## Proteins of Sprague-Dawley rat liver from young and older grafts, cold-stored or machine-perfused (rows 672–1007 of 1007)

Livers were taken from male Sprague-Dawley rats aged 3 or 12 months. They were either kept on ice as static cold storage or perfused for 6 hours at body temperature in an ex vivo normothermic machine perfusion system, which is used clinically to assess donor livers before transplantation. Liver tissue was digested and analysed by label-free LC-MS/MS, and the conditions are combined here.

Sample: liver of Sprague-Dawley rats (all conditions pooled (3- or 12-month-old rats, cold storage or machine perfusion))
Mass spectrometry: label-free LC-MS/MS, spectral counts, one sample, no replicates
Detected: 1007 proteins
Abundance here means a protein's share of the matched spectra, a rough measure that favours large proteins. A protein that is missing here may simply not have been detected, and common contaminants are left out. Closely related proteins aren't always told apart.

Ak3, GTP:AMP phosphotransferase AK3, mitochondrial [0.041%]
Phykpl, 5-phosphohydroxy-L-lysine phospho-lyase [0.041%]
Ssbp1, Single-stranded DNA-binding protein, mitochondrial [0.041%]
Capza2, F-actin-capping protein subunit alpha-2 [0.041%]
Ftl1, Ferritin light chain 1 [0.041%]
Acad10, Acyl-CoA dehydrogenase family, member 10 [0.041%]
Tbl2, Transducin beta-like protein 2 [0.041%]
Cyp39a1, 24-hydroxycholesterol 7-alpha-hydroxylase [0.041%]
Pnpo, Pyridoxine-5'-phosphate oxidase [0.041%]
Nars1, Asparagine--tRNA ligase, cytoplasmic [0.041%]
Gspt1, G1 to S phase transition 1 [0.041%]
Calu, Calumenin [0.041%]
Afdn, Afadin [0.041%]
Atp5mf, ATP synthase F(0) complex subunit f, mitochondrial [0.033%]
Taf15, TATA-box binding protein associated factor 15 [0.033%]
Mrc1, Macrophage mannose receptor 1 [0.033%]
Serpina3k, Serine protease inhibitor A3K [0.033%]
Nomo1, Nodal modulator 1 [0.033%]
Itpa, Inosine triphosphate pyrophosphatase [0.033%]
Hnrnpul1, Heterogeneous nuclear ribonucleoprotein U-like 1 [0.033%]
Psmd11, 26S proteasome non-ATPase regulatory subunit 11 [0.033%]
Acp6, Lysophosphatidic acid phosphatase type 6 [0.033%]
C1qbp, Complement component 1 Q subcomponent-binding protein, mitochondrial [0.033%]
Pcyt2, Ethanolamine-phosphate cytidylyltransferase [0.033%]
Slc25a10, Mitochondrial dicarboxylate carrier [0.033%]
LOC120093108, Dehydrogenase/reductase SDR family member 7-like [0.033%]
Glrx5, Glutaredoxin-related protein 5, mitochondrial [0.033%]
Spr, Sepiapterin reductase [0.033%]
Stip1, Stress-induced-phosphoprotein 1 [0.033%]
Ddb1, DNA damage-binding protein 1 [0.033%]
Pdzk1, Na(+)/H(+) exchange regulatory cofactor NHE-RF3 [0.033%]
Sigmar1, Sigma non-opioid intracellular receptor 1 [0.033%]
Prdx3, Thioredoxin-dependent peroxide reductase, mitochondrial [0.033%]
Vapb, Vesicle-associated membrane protein-associated protein B [0.033%]
Psmd14, Proteasome (Prosome, macropain) 26S subunit, non-ATPase, 14 [0.033%]
Mcee, Methylmalonyl CoA epimerase [0.033%]
Ctsa, Carboxypeptidase [0.033%]
Ndufa7, NADH dehydrogenase [ubiquinone] 1 alpha subcomplex subunit 7 [0.033%]
Glul, Glutamine synthetase [0.033%]
A1cf, APOBEC1 complementation factor [0.033%]
Rpl3, Large ribosomal subunit protein uL3 [0.033%]
Acp1, Low molecular weight phosphotyrosine protein phosphatase [0.033%]
Rhoa, Transforming protein RhoA [0.033%]
Rmdn2, Regulator of microtubule dynamics protein 2 [0.033%]
Dhcr24, Delta(24)-sterol reductase [0.033%]
Tbca, Tubulin-specific chaperone A [0.033%]
Tomm22, Mitochondrial import receptor subunit TOM22 homolog [0.033%]
Enpp1, Ectonucleotide pyrophosphatase/phosphodiesterase family member 1 [0.033%]
Slco1b2, Solute carrier organic anion transporter family member 1B2 [0.033%]
Ube2n, Ubiquitin-conjugating enzyme E2 N [0.033%]
Mlycd, Malonyl-CoA decarboxylase, mitochondrial [0.033%]
Psma3, Proteasome subunit alpha type-3 [0.033%]
Prodh2, Hydroxyproline dehydrogenase [0.033%]
Ndufv2, NADH dehydrogenase [ubiquinone] flavoprotein 2, mitochondrial [0.033%]
Slc4a1, Band 3 anion transport protein [0.033%]
Hprt1, Hypoxanthine-guanine phosphoribosyltransferase [0.033%]
Atp5f1d, ATP synthase F(1) complex subunit delta, mitochondrial [0.033%]
Psma6, Proteasome subunit alpha type-6 [0.033%]
Tmsb4x, Thymosin beta-4 [0.033%]
Hint1, Adenosine 5'-monophosphoramidase HINT1 [0.033%]
Ctsc, Dipeptidyl peptidase 1 [0.033%]
Myo1b, Unconventional myosin-Ib [0.033%]
Aldh16a1, Aldehyde dehydrogenase family 16 member A1 [0.033%]
Cdc42, Cell division control protein 42 homolog [0.033%]
Steap4, Metalloreductase STEAP4 [0.033%]
Ndufa9, NADH dehydrogenase [ubiquinone] 1 alpha subcomplex subunit 9, mitochondrial [0.033%]
Eif4b, Eukaryotic translation initiation factor 4B [0.033%]
Tagln2, Transgelin-2 [0.033%]
Capzb, F-actin-capping protein subunit beta [0.033%]
Tmed2, Transmembrane emp24 domain-containing protein 2 [0.033%]
Psme2, Proteasome activator complex subunit 2 [0.033%]
Rtraf, RNA transcription, translation and transport factor protein [0.033%]
Dnajb11, DnaJ homolog subfamily B member 11 [0.033%]
Cope, Coatomer subunit epsilon [0.033%]
Nudc, Nuclear migration protein nudC [0.033%]
Dnpep, Aspartyl aminopeptidase [0.033%]
Ap2m1, AP-2 complex subunit mu [0.033%]
Dao, D-amino-acid oxidase [0.033%]
Tdo2, Tryptophan 2,3-dioxygenase [0.033%]
Copb1, Coatomer subunit beta [0.033%]
Marcks, Myristoylated alanine-rich C-kinase substrate [0.033%]
Cyp4f1, Cytochrome P450 4F1 [0.033%]
Psmb4, Proteasome subunit beta type-4 [0.033%]
Cnn3, Calponin-3 [0.033%]
Dnm2, Dynamin-2 [0.033%]
Matr3, Matrin-3 [0.033%]
Cdh17, Cadherin-17 [0.033%]
Fdxr, NADPH:adrenodoxin oxidoreductase, mitochondrial [0.033%]
Sec61a1, Protein transport protein Sec61 subunit alpha isoform 1 [0.033%]
Eif2s1, Eukaryotic translation initiation factor 2 subunit 1 [0.033%]
Gsr, Glutathione reductase [0.033%]
Kynu, Kynureninase [0.033%]
Pabpc4, Polyadenylate-binding protein [0.033%]
Rab5b, small monomeric GTPase [0.033%]
Dhrs1, Dehydrogenase/reductase SDR family member 1 [0.033%]
Cul4a, Cullin-4A [0.033%]
Mug1, Murinoglobulin-1 [0.033%]
Atl2, Atlastin GTPase 2 [0.033%]
Upf1, Regulator of nonsense transcripts 1 [0.033%]
Acad8, Isobutyryl-CoA dehydrogenase, mitochondrial [0.033%]
Flna, Filamin A [0.033%]
Eea1, Early endosome antigen 1 [0.033%]
Abce1, ATP-binding cassette sub-family E member 1 [0.033%]
Coro1c, Coronin [0.033%]
rCG_24095, FAS-associated factor 2 [0.033%]
Eif3c, Eukaryotic translation initiation factor 3 subunit C [0.033%]
Lima1, LIM domain and actin-binding protein 1 [0.033%]
Diaph1, Protein diaphanous homolog 1 [0.033%]
Snx2, Sorting nexin-2 [0.033%]
Itih4, Inter alpha-trypsin inhibitor, heavy chain 4 [0.033%]
Ptpn6, Tyrosine-protein phosphatase non-receptor type 6 [0.033%]
Rpl11, Large ribosomal subunit protein uL5 [0.033%]
Slc25a11, Mitochondrial 2-oxoglutarate/malate carrier protein [0.033%]
Eci3, Enoyl-CoA delta isomerase 2 [0.033%]
Aldh1b1, Aldehyde dehydrogenase X, mitochondrial [0.033%]
Mavs, Mitochondrial antiviral-signaling protein [0.033%]
Cndp2, Cytosolic non-specific dipeptidase [0.033%]
Sgpl1, Sphingosine-1-phosphate lyase 1 [0.033%]
Lasp1, LIM and SH3 domain protein 1 [0.033%]
Khsrp, Far upstream element-binding protein 2 [0.033%]
Nherf1, Na(+)/H(+) exchange regulatory cofactor NHE-RF1 [0.033%]
Fkbp4, Peptidyl-prolyl cis-trans isomerase FKBP4 [0.033%]
Msn, Moesin [0.033%]
Hmgcs1, Hydroxymethylglutaryl-CoA synthase, cytoplasmic [0.033%]
Capn2, Calpain-2 catalytic subunit [0.033%]
Ywhag, 14-3-3 protein gamma [0.033%]
Dhx9, ATP-dependent RNA helicase A [0.033%]
Nans, N-acetylneuraminate-9-phosphate synthase [0.033%]
Rig1, RNA helicase [0.033%]
Ppp2r1a, Protein phosphatase 2 scaffold subunit A alpha [0.033%]
Ube2v1l1, Ubiquitin conjugating enzyme E2 V1 [0.033%]
Ola1, Obg-like ATPase 1 [0.033%]
RGD1309350_predicted, 5-hydroxyisourate hydrolase [0.033%]
Eef1b2, Elongation factor 1-beta [0.033%]
Hsph1, Heat shock protein 105 kDa [0.033%]
Ddx39b, Spliceosome RNA helicase Ddx39b [0.033%]
Psmd12, 26S proteasome non-ATPase regulatory subunit 12 [0.033%]
Hsdl2, Hydroxysteroid dehydrogenase-like protein 2 [0.033%]
Lpp, Lipoma-preferred partner homolog [0.033%]
Lars1, Leucine--tRNA ligase, cytoplasmic [0.033%]
Thnsl2, Threonine synthase-like 2 [0.033%]
Eif3a, Eukaryotic translation initiation factor 3 subunit A [0.033%]
Atad3a, ATPase family AAA domain-containing protein 3A [0.033%]
Psmb10, Proteasome subunit beta type-10 [0.033%]
Yars1, Tyrosine--tRNA ligase, cytoplasmic [0.033%]
Coasy, Bifunctional coenzyme A synthase [0.033%]
Sec22b, Vesicle-trafficking protein SEC22b [0.033%]
Gcat, Glycine C-acetyltransferase [0.025%]
Cfl1, Cofilin-1 [0.025%]
Dusp3, Dual specificity protein phosphatase [0.025%]
Selenoo, Selenoprotein O [0.025%]
Ndufa3, NADH dehydrogenase [ubiquinone] 1 alpha subcomplex subunit 3 [0.025%]
Mal2, Mal, T-cell differentiation protein 2 [0.025%]
Surf4, Surfeit locus protein 1 [0.025%]
Sh3bgrl, SH3 domain-binding glutamic acid-rich-like protein 1 [0.025%]
Dazap1, DAZ associated protein 1 [0.025%]
Chchd3, Coiled-coil-helix-coiled-coil-helix domain containing 3 [0.025%]
Gm2a, Ganglioside GM2 activator [0.025%]
Slc37a4, Solute carrier family 37 member 4 [0.025%]
Septin7, Septin-7 [0.025%]
Nme1, Nucleoside diphosphate kinase A [0.025%]
Mtch2_predicted, Mitochondrial carrier homolog 2 (C. elegans) (Predicted), isoform CRA_b [0.025%]
Arf5, ADP-ribosylation factor 5 [0.025%]
Gsto1, Glutathione S-transferase omega-1 [0.025%]
Mecr, Enoyl-[acyl-carrier-protein] reductase, mitochondrial [0.025%]
Sec31a, Protein transport protein Sec31A [0.025%]
Esyt1, Extended synaptotagmin-1 [0.025%]
Itsn1, Intersectin-1 [0.025%]
Ppa2_predicted, Pyrophosphatase (Inorganic) 2 (Predicted), isoform CRA_b [0.025%]
Carhsp1, Calcium-regulated heat stable protein 1 [0.025%]
Aadac, Arylacetamide deacetylase [0.025%]
Pacsin2, Protein kinase C and casein kinase substrate in neurons 2 protein [0.025%]
Psmd3, 26S proteasome non-ATPase regulatory subunit 3 [0.025%]
Psma1, Proteasome subunit alpha type-1 [0.025%]
Gbp7, RCG28487 [0.025%]
Cers2, Ceramide synthase 2 [0.025%]
Casp3, Caspase-3 [0.025%]
Timm13, Mitochondrial import inner membrane translocase subunit Tim13 [0.025%]
Rps7, Small ribosomal subunit protein eS7 [0.025%]
Rps11, Small ribosomal subunit protein uS17 [0.025%]
Rpl23a, Large ribosomal subunit protein uL23 [0.025%]
Rps6, Small ribosomal subunit protein eS6 [0.025%]
Mapk14, Mitogen-activated protein kinase 14 [0.025%]
Prkag1, 5'-AMP-activated protein kinase subunit gamma-1 [0.025%]
Ptges3, Prostaglandin E synthase 3 [0.025%]
Pgls, 6-phosphogluconolactonase [0.025%]
Gphn, Gephyrin [0.025%]
Sf3a3, Splicing factor 3a, subunit 3 [0.025%]
Btf3, Transcription factor BTF3 [0.025%]
Lpcat3, Lysophospholipid acyltransferase 5 [0.025%]
Mri1, Methylthioribose-1-phosphate isomerase [0.025%]
Ecsit, Evolutionarily conserved signaling intermediate in Toll pathway, mitochondrial [0.025%]
Sub1, Activated RNA polymerase II transcriptional coactivator p15 [0.025%]
Eif3e, Eukaryotic translation initiation factor 3 subunit E [0.025%]
Arcn1, Coatomer subunit delta [0.025%]
Nqo2, Ribosyldihydronicotinamide dehydrogenase [quinone] [0.025%]
Srp54, Signal recognition particle subunit SRP54 [0.025%]
Hsd17b11, Estradiol 17-beta-dehydrogenase 11 [0.025%]
Ndufv3, NADH dehydrogenase [ubiquinone] flavoprotein 3, mitochondrial [0.025%]
Lgmn, Legumain [0.025%]
Anp32a, Acidic leucine-rich nuclear phosphoprotein 32 family member A [0.025%]
Psmb2, Proteasome subunit beta type-2 [0.025%]
Prdx2, Peroxiredoxin-2 [0.025%]
Cox7a2, Cytochrome c oxidase subunit 7A2, mitochondrial [0.025%]
Dnajc11, DnaJ homolog subfamily C member 11 [0.025%]
rCG_53732, Programmed cell death protein 5 [0.025%]
Inmt, Similar to indolethylamine N-methyltransferase, isoform CRA_a [0.025%]
Psmd4, 26S proteasome non-ATPase regulatory subunit 4 [0.025%]
Erp44, Endoplasmic reticulum resident protein 44 [0.025%]
Acot13, Acyl-coenzyme A thioesterase 13 [0.025%]
Eif3i, Eukaryotic translation initiation factor 3 subunit I [0.025%]
Ndufb8, NADH dehydrogenase [ubiquinone] 1 beta subcomplex subunit 8, mitochondrial [0.025%]
Mars1, Methionine--tRNA ligase, cytoplasmic [0.025%]
Sec24a, SEC24 homolog A, COPII coat complex component [0.025%]
Ndufa12, NADH dehydrogenase [ubiquinone] 1 alpha subcomplex subunit 12 [0.025%]
Sec61b, Protein transport protein Sec61 subunit beta [0.025%]
Cnpy2, Canopy FGF signaling regulator 2 [0.025%]
Hsd17b6, 17-beta-hydroxysteroid dehydrogenase type 6 [0.025%]
Ctsh, Pro-cathepsin H [0.025%]
Rps17, Small ribosomal subunit protein eS17 [0.025%]
Atp1b1, Sodium/potassium-transporting ATPase subunit beta-1 [0.025%]
Akr1b1, Aldo-keto reductase family 1 member B1 [0.025%]
P16391, RT1 class I histocompatibility antigen, AA alpha chain [0.025%]
Rpl28, Large ribosomal subunit protein eL28 [0.025%]
Nucb2, Nucleobindin-2 [0.025%]
Psma4, Proteasome subunit alpha type-4 [0.025%]
Bsg, Basigin [0.025%]
Nsf, Vesicle-fusing ATPase [0.025%]
Gfm1, Elongation factor G, mitochondrial [0.025%]
Pcyox1, Prenylcysteine oxidase 1 [0.025%]
Sephs1, Selenide, water dikinase 1 [0.025%]
Ilvbl, 2-hydroxyacyl-CoA lyase 2 [0.025%]
Psmc6, 26S proteasome regulatory subunit 10B [0.025%]
Ufl1, E3 UFM1-protein ligase 1 [0.025%]
Otub1, Ubiquitin thioesterase OTUB1 [0.025%]
Dhx15, RNA helicase [0.025%]
Atp11c, Phospholipid-transporting ATPase [0.025%]
Ndufb7, NADH dehydrogenase [ubiquinone] 1 beta subcomplex subunit 7 [0.025%]
G3bp1, Ras GTPase-activating protein-binding protein 1 [0.025%]
Ptgr3, 15-oxoprostaglandin 13-reductase [0.025%]
Hnrnph3, Heterogeneous nuclear ribonucleoprotein H3 [0.025%]
Helz2, 3'-5' exoribonuclease HELZ2 [0.025%]
Acin1, Apoptotic chromatin condensation inducer in the nucleus [0.025%]
Gbf1, Golgi brefeldin A resistant guanine nucleotide exchange factor 1 [0.025%]
Rab5c, small monomeric GTPase [0.025%]
Cops5, COP9 signalosome complex subunit 5 [0.025%]
Copa, Coatomer subunit alpha [0.025%]
Sf3b1, Splicing factor 3B subunit 1 [0.025%]
Psmd5, 26S proteasome non-ATPase regulatory subunit 5 [0.025%]
Uqcrb, Cytochrome b-c1 complex subunit 7 [0.025%]
Ahsa1, Activator of 90 kDa heat shock protein ATPase homolog 1 [0.025%]
Xpnpep1, Xaa-Pro aminopeptidase 1 [0.025%]
Abcc6, ATP-binding cassette sub-family C member 6 [0.025%]
Mtarc2, Mitochondrial amidoxime reducing component 2 [0.025%]
Tmem205, Transmembrane protein 205 [0.025%]
Gas2, Similar to growth arrest-specific protein 2-mouse (Predicted), isoform CRA_b [0.025%]
Agt, Angiotensinogen [0.025%]
rCG_51587, Carboxylic ester hydrolase [0.025%]
Tuba4a, Tubulin alpha-4A chain [0.025%]
Gstm4, Glutathione S-transferase Mu 4 [0.025%]
Actn1, Alpha-actinin-1 [0.025%]
Hspa1b, Heat shock 70 kDa protein 1B [0.025%]
Ap2b1, AP-2 complex subunit beta [0.025%]
Eftud2, 116 kDa U5 small nuclear ribonucleoprotein component [0.025%]
Rab1b, Ras-related protein Rab-1B [0.025%]
Ces1c, Carboxylesterase 1C [0.025%]
Rab14, Ras-related protein Rab-14 [0.025%]
Lrpprc, Leucine-rich PPR motif-containing protein, mitochondrial [0.025%]
Rab6a, Ras-related protein Rab-6A [0.025%]
Ndufb4, NADH dehydrogenase [ubiquinone] 1 beta subcomplex subunit 4 [0.025%]
Srsf1, Serine/arginine-rich splicing factor 1 [0.025%]
Sqor, Sulfide:quinone oxidoreductase, mitochondrial [0.025%]
Ptpa, Serine/threonine-protein phosphatase 2A activator [0.025%]
Cse1l, Exportin-2 [0.025%]
Tapbp, TAP binding protein [0.025%]
Cyfip1, Cytoplasmic FMR1-interacting protein [0.025%]
Ppp6r3, Protein phosphatase 6, regulatory subunit 3 [0.025%]
Asph, Aspartate-beta-hydroxylase [0.025%]
LOC314251, Spectrin beta chain [0.025%]
Hnrnpab, Heterogeneous nuclear ribonucleoprotein A/B [0.025%]
Eif3m, Eukaryotic translation initiation factor 3 subunit M [0.025%]
Ctsb, Cathepsin B [0.025%]
Cyp1a2, Cytochrome P450 1A2 [0.025%]
Xpo1, Exportin-1 [0.025%]
Atp6v1b2, V-type proton ATPase subunit B, brain isoform [0.025%]
Ppp2ca, Serine/threonine-protein phosphatase 2A catalytic subunit alpha isoform [0.025%]
Arpc2, Actin-related protein 2/3 complex subunit 2 [0.025%]
Macroh2a1, Core histone macro-H2A.1 [0.025%]
Ssr4, Translocon-associated protein subunit delta [0.025%]
Prkaa2, 5'-AMP-activated protein kinase catalytic subunit alpha-2 [0.025%]
Srprb, Signal recognition particle receptor subunit beta [0.025%]
Nono, Non-POU domain-containing octamer-binding protein [0.025%]
Glod4, Glyoxalase domain-containing protein 4 [0.025%]
Acy3, N-acyl-aromatic-L-amino acid amidohydrolase (carboxylate-forming) [0.025%]
Tor1aip1, Torsin-1A-interacting protein 1 [0.025%]
Sirt2, NAD-dependent protein deacetylase sirtuin-2 [0.025%]
Lrrc59, Leucine-rich repeat-containing protein 59 [0.025%]
Usp14, Ubiquitin carboxyl-terminal hydrolase [0.025%]
Clpx, ATP-dependent clpX-like chaperone, mitochondrial [0.025%]
Kars1, Lysine--tRNA ligase [0.025%]
Abcc2, ATP-binding cassette sub-family C member 2 [0.025%]
Set, Protein SET [0.025%]
Arl8b, ADP-ribosylation factor-like protein 8B [0.025%]
Sf3b4, Splicing factor 3B subunit 4 [0.025%]
Rtcb, RNA-splicing ligase RtcB homolog [0.025%]
Hsd17b12, Very-long-chain 3-oxoacyl-CoA reductase [0.025%]
Psmd6, 26S proteasome non-ATPase regulatory subunit 6 [0.025%]
Srsf2, Serine/arginine-rich splicing factor 2 [0.025%]
Vamp3, Vesicle-associated membrane protein 3 [0.025%]
Rps16, Small ribosomal subunit protein uS9 [0.025%]
Aldoa, Fructose-bisphosphate aldolase A [0.025%]
Psmc5, 26S proteasome regulatory subunit 8 [0.025%]
Anxa1, Annexin A1 [0.025%]
Gnai3, Guanine nucleotide-binding protein G(i) subunit alpha-3 [0.025%]
P08932, T-kininogen 2 [0.025%]
Atp2a2, Sarcoplasmic/endoplasmic reticulum calcium ATPase 2 [0.025%]
Cox5b, Cytochrome c oxidase subunit 5B, mitochondrial [0.025%]
Prkar2a, cAMP-dependent protein kinase type II-alpha regulatory subunit [0.025%]
Rps14, Small ribosomal subunit protein uS11 [0.025%]
Cp, Ceruloplasmin [0.025%]
Abcd3, ATP-binding cassette sub-family D member 3 [0.025%]
Ap2a2, AP-2 complex subunit alpha-2 [0.025%]
Hpx, Hemopexin [0.025%]
Hmox2, Heme oxygenase 2 [0.025%]
Fdx1, Adrenodoxin, mitochondrial [0.025%]
Man2a1, Alpha-mannosidase 2 [0.025%]
Atp5me, ATP synthase F(0) complex subunit e, mitochondrial [0.025%]
Sdc4, Syndecan-4 [0.025%]
Mpc2, Mitochondrial pyruvate carrier 2 [0.025%]
Rpl13, Large ribosomal subunit protein eL13 [0.025%]
Psma7, Proteasome subunit alpha type-7 [0.025%]
Mapk9, Mitogen-activated protein kinase 9 [0.025%]
Enpep, Glutamyl aminopeptidase [0.025%]
Napa, Alpha-soluble NSF attachment protein [0.025%]
Phyh, Phytanoyl-CoA dioxygenase, peroxisomal [0.025%]
Dhcr7, 7-dehydrocholesterol reductase [0.025%]